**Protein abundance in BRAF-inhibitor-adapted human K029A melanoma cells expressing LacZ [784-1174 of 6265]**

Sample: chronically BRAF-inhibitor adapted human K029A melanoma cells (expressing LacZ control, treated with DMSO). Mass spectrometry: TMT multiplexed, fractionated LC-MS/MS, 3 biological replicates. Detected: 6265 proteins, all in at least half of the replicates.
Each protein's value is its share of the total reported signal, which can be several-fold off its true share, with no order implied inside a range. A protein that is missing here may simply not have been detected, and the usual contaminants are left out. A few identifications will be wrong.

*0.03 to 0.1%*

| Gene | Protein name |
| --- | --- |
| AAMP | Angio-associated migratory cell protein |
| ADH5 | Alcohol dehydrogenase class-3 |
| AGO3 | Protein argonaute-3 |
| ANKRD50 | Ankyrin repeat domain-containing protein 50 |
| AP1M1 | AP-1 complex subunit mu-1 |
| API5 | Apoptosis inhibitor 5 |
| ARHGAP1 | Rho GTPase-activating protein 1 |
| ARHGAP18 | Rho GTPase-activating protein 18 |
| ARID1A | AT-rich interactive domain-containing protein 1A |
| ASPH | Aspartyl/asparaginyl beta-hydroxylase |
| ATP13A1 | Endoplasmic reticulum transmembrane helix translocase |
| BAZ1A | Bromodomain adjacent to zinc finger domain protein 1A |
| BLVRA | Biliverdin reductase A |
| BRD3 | Bromodomain-containing protein 3 |
| C9orf78 | Splicing factor C9orf78 |
| CAVIN1 | Caveolae-associated protein 1 |
| CBX1 | Chromobox protein homolog 1 |
| CCDC9B | Coiled-coil domain-containing protein 9B |
| CD2AP | CD2-associated protein |
| CDC37 | Hsp90 co-chaperone Cdc37 |
| CDC73 | Parafibromin |
| CDK11B | Cyclin-dependent kinase 11B |
| CFDP1 | Craniofacial development protein 1 |
| CHEK1 | Serine/threonine-protein kinase Chk1 |
| CIP2A | Protein CIP2A |
| CLPB | Mitochondrial disaggregase |
| CLPX | ATP-dependent clpX-like chaperone, mitochondrial |
| COPB1 | Coatomer subunit beta |
| CRNKL1 | Crooked neck-like protein 1 |
| CSNK2A1 | Casein kinase II subunit alpha |
| CTNNBL1 | Beta-catenin-like protein 1 |
| CYB5R3 | NADH-cytochrome b5 reductase 3 |
| DBNL | Drebrin-like protein |
| DDX17 | Probable ATP-dependent RNA helicase DDX17 |
| DLAT | Dihydrolipoyllysine-residue acetyltransferase component of pyruvate dehydrogenase complex, mitochondrial |
| DLD | Dihydrolipoyl dehydrogenase, mitochondrial |
| DNAJC11 | DnaJ homolog subfamily C member 11 |
| DNAJC3 | DnaJ homolog subfamily C member 3 |
| DYNC2H1 | Cytoplasmic dynein 2 heavy chain 1 |
| EIF3J | Eukaryotic translation initiation factor 3 subunit J |
| EIF5A | Eukaryotic translation initiation factor 5A-1 |
| ELAC2 | Zinc phosphodiesterase ELAC protein 2 |
| EMC1 | ER membrane protein complex subunit 1 |
| ETF1 | Eukaryotic peptide chain release factor subunit 1 |
| FKBP2 | Peptidyl-prolyl cis-trans isomerase FKBP2 |
| GANAB | Neutral alpha-glucosidase AB |
| GATAD2B | Transcriptional repressor p66-beta |
| GNE | Bifunctional UDP-N-acetylglucosamine 2-epimerase/N-acetylmannosamine kinase |
| H2AZ2 | Histone H2A.V |
| HADHB | Trifunctional enzyme subunit beta, mitochondrial |
| HDGFRP3 | Hepatoma-derived growth factor, related protein 3, isoform CRA_a |
| HECTD1 | E3 ubiquitin-protein ligase HECTD1 |
| HK2 | Hexokinase-2 |
| HNRNPA2B1 | Heterogeneous nuclear ribonucleoproteins A2/B1 |
| HNRNPH1 | Heterogeneous nuclear ribonucleoprotein H |
| HPRT1 | Hypoxanthine-guanine phosphoribosyltransferase |
| HTT | Huntingtin |
| IGF2BP3 | Insulin-like growth factor 2 mRNA-binding protein 3 |
| IK | Protein Red |
| ITPRID2 | Protein ITPRID2 |
| L1CAM | Neural cell adhesion molecule L1 |
| LGALS1 | Galectin-1 |
| LPCAT2 | Lysophosphatidylcholine acyltransferase 2 |
| MDH2 | Malate dehydrogenase, mitochondrial |
| MRPS27 | Small ribosomal subunit protein mS27 |
| MRPS35 | Small ribosomal subunit protein mS35 |
| MTCH2 | Mitochondrial carrier homolog 2 |
| MTHFD1L | Monofunctional C1-tetrahydrofolate synthase, mitochondrial |
| MYCBP2 | E3 ubiquitin-protein ligase MYCBP2 |
| MYO18A | Unconventional myosin-XVIIIa |
| MYO1E | Unconventional myosin-Ie |
| MYO5A | Unconventional myosin-Va |
| NANS | N-acetylneuraminate-9-phosphate synthase |
| NCAPH | Condensin complex subunit 2 |
| NDUFA9 | NADH dehydrogenase [ubiquinone] 1 alpha subcomplex subunit 9, mitochondrial |
| NELFE | Negative elongation factor E |
| NF1 | Neurofibromin |
| NHERF1 | Na(+)/H(+) exchange regulatory cofactor NHE-RF1 |
| NHERF2 | Na(+)/H(+) exchange regulatory cofactor NHE-RF2 |
| NIBAN2 | Protein Niban 2 |
| NMT1 | Glycylpeptide N-tetradecanoyltransferase 1 |
| NNMT | Nicotinamide N-methyltransferase |
| NSF | Vesicle-fusing ATPase |
| NSFL1C | NSFL1 cofactor p47 |
| NUCB2 | Nucleobindin 2, isoform CRA_b |
| NUP85 | Nuclear pore complex protein Nup85 |
| NUP98 | Nuclear pore complex protein Nup98-Nup96 |
| OCIAD1 | OCIA domain-containing protein 1 |
| OGFOD1 | Prolyl 3-hydroxylase OGFOD1 |
| OGFR | Opioid growth factor receptor |
| OPA1 | Dynamin-like GTPase OPA1, mitochondrial |
| PBRM1 | Protein polybromo-1 |
| PDLIM4 | PDZ and LIM domain protein 4 |
| PDLIM5 | PDZ and LIM domain protein 5 |
| PFKP | ATP-dependent 6-phosphofructokinase, platelet type |
| PI4K2A | Phosphatidylinositol 4-kinase type 2-alpha |
| POLD3 | DNA polymerase delta subunit 3 |
| POLDIP3 | Polymerase delta-interacting protein 3 |
| PPP4R2 | Serine/threonine-protein phosphatase 4 regulatory subunit 2 |
| PRPF4 | U4/U6 small nuclear ribonucleoprotein Prp4 |
| PSMB1 | Proteasome subunit beta type-1 |
| PSMC2 | 26S proteasome regulatory subunit 7 |
| PSMC4 | 26S proteasome regulatory subunit 6B |
| PSMD5 | 26S proteasome non-ATPase regulatory subunit 5 |
| PUF60 | Poly(U)-binding-splicing factor PUF60 |
| PUM3 | Pumilio homolog 3 |
| PYM1 | Partner of Y14 and mago |
| RAB3GAP2 | Rab3 GTPase-activating protein non-catalytic subunit |
| RBM4 | RNA-binding protein 4 |
| RNF213 | E3 ubiquitin-protein ligase RNF213 |
| RNPEP | Aminopeptidase B |
| RPL14 | Large ribosomal subunit protein eL14 |
| RPL18 | 60S ribosomal protein L18 |
| RPL35A | Large ribosomal subunit protein eL33 |
| RPL36A | 60S ribosomal protein L36a |
| RPS5 | Small ribosomal subunit protein uS7 |
| SAFB2 | Scaffold attachment factor B2 |
| SART3 | Spliceosome associated factor 3, U4/U6 recycling protein |
| SCAF11 | Protein SCAF11 |
| SCFD1 | Sec1 family domain-containing protein 1 |
| SCP2 | Sterol carrier protein 2 |
| SCYL1 | N-terminal kinase-like protein |
| SEC16A | Protein transport protein Sec16A |
| SEPTIN7 | Septin-7 |
| SERPINB1 | Leukocyte elastase inhibitor |
| SERPINH1 | Serpin H1 |
| SF3A3 | Splicing factor 3A subunit 3 |
| SLC25A13 | Electrogenic aspartate/glutamate antiporter SLC25A13, mitochondrial |
| SLC4A7 | Sodium bicarbonate cotransporter 3 |
| SMC5 | Structural maintenance of chromosomes protein 5 |
| SNW1 | SNW domain-containing protein 1 |
| SUGT1 | Protein SGT1 homolog |
| SVIL | Supervillin |
| TLN2 | Talin-2 |
| TM9SF4 | Transmembrane 9 superfamily member 4 |
| TMED9 | Transmembrane emp24 domain-containing protein 9 |
| TOMM40 | Mitochondrial import receptor subunit TOM40 homolog |
| TRIM33 | E3 ubiquitin-protein ligase TRIM33 |
| TTLL12 | Tubulin--tyrosine ligase-like protein 12 |
| UBE2M | NEDD8-conjugating enzyme Ubc12 |
| UBE2Q1 | Ubiquitin-conjugating enzyme E2 Q1 |
| UFL1 | E3 UFM1-protein ligase 1 |
| UGP2 | UTP--glucose-1-phosphate uridylyltransferase |
| UTP6 | U3 small nucleolar RNA-associated protein 6 homolog |
| VDAC2 | Non-selective voltage-gated ion channel VDAC2 |
| WBP11 | WW domain-binding protein 11 |
| WDR3 | WD repeat-containing protein 3 |
| XAB2 | Pre-mRNA-splicing factor SYF1 |
| YWHAB | 14-3-3 protein beta/alpha |
| YWHAE | 14-3-3 protein epsilon |
| YY1 | Transcriptional repressor protein YY1 |
| ZC3H11A | Zinc finger CCCH domain-containing protein 11A |

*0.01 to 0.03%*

| Symbol | Name |
| --- | --- |
| A0A0U1RRH7 | Histone H2A |
| ABCC1 | Multidrug resistance-associated protein 1 |
| ABCE1 | ATP-binding cassette sub-family E member 1 |
| ACO1 | Cytoplasmic aconitate hydratase |
| ACTR2 | Actin-related protein 2 |
| ADNP | Activity-dependent neuroprotector homeobox protein |
| AFAP1 | Actin filament-associated protein 1 |
| AFG3L2 | Mitochondrial inner membrane m-AAA protease component AFG3L2 |
| AHR | Aryl hydrocarbon receptor |
| AIMP1 | Aminoacyl tRNA synthase complex-interacting multifunctional protein 1 |
| AKAP1 | A-kinase anchor protein 1, mitochondrial |
| AKAP13 | A-kinase anchor protein 13 |
| AKR1A1 | Aldo-keto reductase family 1 member A1 |
| ALDH7A1 | Alpha-aminoadipic semialdehyde dehydrogenase |
| ANKRD17 | Ankyrin repeat domain-containing protein 17 |
| ANLN | Anillin |
| ANP32B | Acidic leucine-rich nuclear phosphoprotein 32 family member B |
| AP1B1 | AP-1 complex subunit beta-1 |
| APOOL | MICOS complex subunit MIC27 |
| ARF1 | ADP-ribosylation factor 1 |
| ATL2 | Atlastin-2 |
| BAG3 | BAG family molecular chaperone regulator 3 |
| BPNT1 | 3'(2'),5'-bisphosphate nucleotidase 1 |
| BRAP | BRCA1-associated protein |
| BRD4 | Bromodomain-containing protein 4 |
| CARS1 | Cysteine--tRNA ligase, cytoplasmic |
| CBR1 | Carbonyl reductase [NADPH] 1 |
| CD44 | CD44 antigen |
| CDK1 | Cell division cycle 2, G1 to S and G2 to M, isoform CRA_a |
| CDK2 | Cyclin-dependent kinase 2 |
| CELF1 | CUG triplet repeat, RNA binding protein 1, isoform CRA_c |
| CHAF1A | Chromatin assembly factor 1 subunit A |
| CHD7 | Chromodomain-helicase-DNA-binding protein 7 |
| CHD8 | Chromodomain-helicase-DNA-binding protein 8 |
| CNBP | CCHC-type zinc finger nucleic acid binding protein |
| COG2 | Conserved oligomeric Golgi complex subunit 2 |
| COMT | Catechol O-methyltransferase |
| CSNK2A2 | Casein kinase II subunit alpha' |
| CTSD | Cathepsin D |
| CUX1 | Homeobox protein cut-like 1 |
| CWC22 | Pre-mRNA-splicing factor CWC22 homolog |
| CWF19L1 | CWF19-like protein 1 |
| DBN1 | Drebrin |
| DDX50 | ATP-dependent RNA helicase DDX50 |
| DDX52 | Probable ATP-dependent RNA helicase DDX52 |
| DDX6 | Probable ATP-dependent RNA helicase DDX6 |
| DHX37 | Probable ATP-dependent RNA helicase DHX37 |
| DHX38 | Pre-mRNA-splicing factor ATP-dependent RNA helicase PRP16 |
| DHX8 | ATP-dependent RNA helicase DHX8 |
| DKC1 | H/ACA ribonucleoprotein complex subunit DKC1 |
| DLGAP5 | Disks large-associated protein 5 |
| DLST | Dihydrolipoyllysine-residue succinyltransferase component of 2-oxoglutarate dehydrogenase complex, mitochondrial |
| DNAJC5 | DnaJ homolog subfamily C member 5 |
| DNTTIP2 | Deoxynucleotidyltransferase terminal-interacting protein 2 |
| DOCK7 | Dedicator of cytokinesis protein 7 |
| DYNC1I2 | Cytoplasmic dynein 1 intermediate chain 2 |
| EEF1B2 | Elongation factor 1-beta |
| EHD1 | EH domain-containing protein 1 |
| EIF1 | Eukaryotic translation initiation factor 1 |
| EIF4A1 | Eukaryotic initiation factor 4A-I |
| EIF4A2 | Eukaryotic initiation factor 4A-II |
| ELOB | Elongin-B |
| EPHA2 | Ephrin type-A receptor 2 |
| EPS15 | Epidermal growth factor receptor substrate 15 |
| ERAP1 | Endoplasmic reticulum aminopeptidase 1 |
| ERGIC3 | Endoplasmic reticulum-Golgi intermediate compartment protein 3 |
| EWSR1 | RNA-binding protein EWS |
| EXOC7 | Exocyst complex component 7 |
| FBL | rRNA 2'-O-methyltransferase fibrillarin |
| FKBP8 | Peptidyl-prolyl cis-trans isomerase FKBP8 |
| FNDC3A | Fibronectin type-III domain-containing protein 3A |
| GALNT2 | Polypeptide N-acetylgalactosaminyltransferase 2 |
| GATAD2A | Transcriptional repressor p66-alpha |
| GCC2 | GRIP and coiled-coil domain-containing protein 2 |
| GDI1 | Rab GDP dissociation inhibitor alpha |
| GFPT1 | Glutamine--fructose-6-phosphate aminotransferase [isomerizing] 1 |
| GLO1 | Lactoylglutathione lyase |
| GLS | Glutaminase kidney isoform, mitochondrial |
| GNPDA1 | Glucosamine-6-phosphate isomerase |
| GOLGA2 | Golgin subfamily A member 2 |
| GPATCH4 | G patch domain-containing protein 4 |
| GPATCH8 | G patch domain-containing protein 8 |
| GPKOW | G-patch domain and KOW motifs-containing protein |
| GRSF1 | G-rich sequence factor 1 |
| H0YHG0 | DnaJ homolog subfamily C member 14 |
| H1-10 | Histone H1.10 |
| H1-5 | Histone H1.5 |
| HEATR5B | HEAT repeat-containing protein 5B |
| HINT1 | Adenosine 5'-monophosphoramidase HINT1 |
| HMGN5 | High mobility group nucleosome-binding domain-containing protein 5 |
| HNRNPF | Heterogeneous nuclear ribonucleoprotein F |
| HNRNPUL1 | Heterogeneous nuclear ribonucleoprotein U-like protein 1 |
| IDH1 | Isocitrate dehydrogenase [NADP] cytoplasmic |
| IFI16 | Gamma-interferon-inducible protein 16 |
| IFITM3 | Interferon-induced transmembrane protein 3 |
| IL13RA2 | Interleukin-13 receptor subunit alpha-2 |
| INF2 | Inverted formin-2 |
| INTS6 | Integrator complex subunit 6 |
| INTS7 | Integrator complex subunit 7 |
| ISG20L2 | Interferon-stimulated 20 kDa exonuclease-like 2 |
| JUNB | Transcription factor JunB |
| KIAA1217 | Sickle tail protein homolog |
| KIF20A | Kinesin-like protein KIF20A |
| KIF2C | Kinesin-like protein KIF2C |
| KNL1 | Outer kinetochore KNL1 complex subunit KNL1 |
| KRR1 | KRR1 small subunit processome component homolog |
| LIG3 | DNA ligase 3 |
| LONP1 | Lon protease homolog, mitochondrial |
| MACROH2A1 | Core histone macro-H2A.1 |
| MAGEA4 | Melanoma-associated antigen 4 |
| MCCC2 | Methylcrotonoyl-CoA carboxylase beta chain, mitochondrial |
| MCM3AP | Germinal-center associated nuclear protein |
| MDC1 | Mediator of DNA damage checkpoint protein 1 |
| MESD | LRP chaperone MESD |
| METTL13 | eEF1A lysine and N-terminal methyltransferase |
| MFN2 | Mitofusin-2 |
| MLH1 | DNA mismatch repair protein Mlh1 |
| MTDH | Protein LYRIC |
| NACC1 | Nucleus accumbens-associated protein 1 |
| NCBP1 | Nuclear cap-binding protein subunit 1 |
| NCOA5 | Nuclear receptor coactivator 5 |
| NDC80 | Kinetochore protein NDC80 homolog |
| NEMF | Ribosome quality control complex subunit NEMF |
| NFKB1 | Nuclear factor NF-kappa-B p105 subunit |
| NIT2 | Omega-amidase NIT2 |
| NKRF | NF-kappa-B-repressing factor |
| NOL9 | Polynucleotide 5'-hydroxyl-kinase NOL9 |
| NPLOC4 | Nuclear protein localization protein 4 homolog |
| NRDC | Nardilysin |
| NRP1 | Neuropilin-1 |
| NSUN2 | RNA cytosine C(5)-methyltransferase NSUN2 |
| NUP62 | Nuclear pore glycoprotein p62 |
| OTUD4 | OTU domain-containing protein 4 |
| PABPC1 | Polyadenylate-binding protein 1 |
| PAFAH1B1 | Platelet-activating factor acetylhydrolase IB subunit beta |
| PCID2 | PCI domain-containing protein 2 |
| PDHA1 | Pyruvate dehydrogenase E1 component subunit alpha, somatic form, mitochondrial |
| PDIA6 | Protein disulfide-isomerase A6 |
| PFDN2 | Prefoldin subunit 2 |
| PGD | 6-phosphogluconate dehydrogenase, decarboxylating |
| PGM1 | Phosphoglucomutase-1 |
| PITPNA | Phosphatidylinositol transfer protein alpha isoform |
| PLOD1 | Procollagen-lysine,2-oxoglutarate 5-dioxygenase 1 |
| POLR1G | DNA-directed RNA polymerase I subunit RPA34 |
| PPP6R3 | Serine/threonine-protein phosphatase 6 regulatory subunit 3 |
| PRDX5 | Peroxiredoxin-5, mitochondrial |
| PRPF19 | Pre-mRNA-processing factor 19 |
| PSMC6 | 26S proteasome regulatory subunit 10B |
| PSMD6 | 26S proteasome non-ATPase regulatory subunit 6 |
| PUS7 | Pseudouridylate synthase 7 homolog |
| PXN | Paxillin |
| PYGL | Glycogen phosphorylase, liver form |
| RAB11B | Ras-related protein Rab-11B |
| RABGAP1 | Rab GTPase-activating protein 1 |
| RAD21 | Double-strand-break repair protein rad21 homolog |
| RAI14 | Ankycorbin |
| RANBP6 | Ran-binding protein 6 |
| RBBP6 | E3 ubiquitin-protein ligase RBBP6 |
| RBM12B | RNA-binding protein 12B |
| RBM27 | RNA-binding protein 27 |
| RBM8A | RNA-binding protein 8A |
| RDH11 | Retinol dehydrogenase 11 |
| RDX | Radixin |
| REXO4 | RNA exonuclease 4 |
| RPL18A | Large ribosomal subunit protein eL20 |
| RPL32 | 60S ribosomal protein L32 |
| RPL8 | Large ribosomal subunit protein uL2 |
| RPLP1 | Large ribosomal subunit protein P1 |
| RPRD2 | Regulation of nuclear pre-mRNA domain-containing protein 2 |
| RPS13 | Small ribosomal subunit protein uS15 |
| RPTOR | Regulatory-associated protein of mTOR |
| RTF1 | RNA polymerase-associated protein RTF1 homolog |
| SAAL1 | Protein SAAL1 |
| SBDS | Ribosome maturation protein SBDS |
| SCAF8 | Protein SCAF8 |
| SEC63 | Translocation protein SEC63 homolog |
| SEPTIN2 | Septin-2 |
| SERPINE2 | Glia-derived nexin |
| SETD3 | Actin-histidine N-methyltransferase |
| SH3GL1 | Endophilin-A2 |
| SH3PXD2A | SH3 and PX domain-containing protein 2A |
| SKIC3 | Superkiller complex protein 3 |
| SLC7A1 | High affinity cationic amino acid transporter 1 |
| SLIRP | SRA stem-loop-interacting RNA-binding protein, mitochondrial |
| SMS | Spermine synthase |
| SNRNP70 | U1 small nuclear ribonucleoprotein 70 kDa |
| SON | Protein SON |
| SRP9 | Signal recognition particle 9 kDa protein |
| SRSF1 | Serine/arginine-rich-splicing factor 1 |
| SRSF11 | Serine/arginine-rich splicing factor 11 |
| SRSF4 | Serine/arginine-rich splicing factor 4 |
| STAT1 | Signal transducer and activator of transcription 1-alpha/beta |
| STAU1 | Double-stranded RNA-binding protein Staufen homolog 1 |
| STT3A | Dolichyl-diphosphooligosaccharide--protein glycosyltransferase subunit STT3A |
| SUGP2 | SURP and G-patch domain-containing protein 2 |
| SUN1 | SUN domain-containing protein 1 |
| SUPT6H | Transcription elongation factor SPT6 |
| SYNCRIP | Heterogeneous nuclear ribonucleoprotein Q |
| TACC1 | Transforming acidic coiled-coil-containing protein 1 |
| TASOR | Protein TASOR |
| TCEAL4 | Transcription elongation factor A protein-like 4 |
| TERF2IP | Telomeric repeat-binding factor 2-interacting protein 1 |
| TGOLN2 | Trans-Golgi network integral membrane protein 2 |
| THUMPD1 | THUMP domain-containing protein 1 |
| TIMP3 | Metalloproteinase inhibitor 3 |
| TIPIN | TIMELESS-interacting protein |
| TM9SF2 | Transmembrane 9 superfamily member 2 |
| TM9SF3 | Transmembrane 9 superfamily member 3 |
| TMF1 | TATA element modulatory factor |
| TRAP1 | Heat shock protein 75 kDa, mitochondrial |
| TRIP10 | Cdc42-interacting protein 4 |
| TRIP13 | Pachytene checkpoint protein 2 homolog |
| TUBGCP3 | Gamma-tubulin complex component 3 |
| TXNL1 | Thioredoxin-like protein 1 |
| U2SURP | U2 snRNP-associated SURP motif-containing protein |
| UBAP2 | Ubiquitin-associated protein 2 |
| UBE2N | Ubiquitin-conjugating enzyme E2 N |
| UBE4B | Ubiquitin conjugation factor E4 B |
| UBR7 | Putative E3 ubiquitin-protein ligase UBR7 |
| UCHL3 | Ubiquitin carboxyl-terminal hydrolase isozyme L3 |
| UHRF1 | E3 ubiquitin-protein ligase UHRF1 |
| UIMC1 | BRCA1-A complex subunit RAP80 |
| UMPS | Uridine 5'-monophosphate synthase |
| USP47 | Ubiquitin carboxyl-terminal hydrolase 47 |
| VAC14 | Protein VAC14 homolog |
| VARS1 | Valine--tRNA ligase |
| VASP | Vasodilator-stimulated phosphoprotein |
| VDAC3 | Non-selective voltage-gated ion channel VDAC3 |
| VPS4A | Vacuolar protein sorting-associated protein 4A |
| WDR33 | pre-mRNA 3' end processing protein WDR33 |
| WDR74 | WD repeat-containing protein 74 |
| XPC | DNA repair protein complementing XP-C cells |
| YBX1 | Y-box-binding protein 1 |
| YWHAQ | 14-3-3 protein theta |
| ZC3H15 | Zinc finger CCCH domain-containing protein 15 |
| ZCCHC8 | Zinc finger CCHC domain-containing protein 8 |
| ZFR | Zinc finger RNA-binding protein |
| ZMPSTE24 | CAAX prenyl protease 1 homolog |
| ZNF326 | DBIRD complex subunit ZNF326 |